== Caenorhabditis elegans CELE_F10E7.6 Uncharacterized protein ==

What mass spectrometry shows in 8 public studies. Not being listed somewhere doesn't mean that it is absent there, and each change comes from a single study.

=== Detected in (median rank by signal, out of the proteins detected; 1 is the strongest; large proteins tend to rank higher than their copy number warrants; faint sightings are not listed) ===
• larva [#1800 of 3300 (1 study)]
• whole body [#2600 of 5100 (4 studies, 2200 to 3100)]
• dauer larva [#2100 of 3100 (1 study)]
• whole animal [#3600 of 6000 (1 study)]

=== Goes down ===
• single whole adult Caenorhabditis elegans worms; adult day 10 vs adult day 1: quantified only in Day 1 (n=10)
• single whole adult Caenorhabditis elegans worms; adult day 5 vs adult day 1: quantified only in Day 1 (n=11)
• whole L1 larvae of Caenorhabditis elegans (wild type N2); UV-B (60 mJ/cm2, 6 h) vs mock treatment: 1.6× (n=5)
• whole L1 larvae of Caenorhabditis elegans lin-52(n771) mutants; UV-B (60 mJ/cm2, 6 h) vs mock treatment: 1.8× (n=5)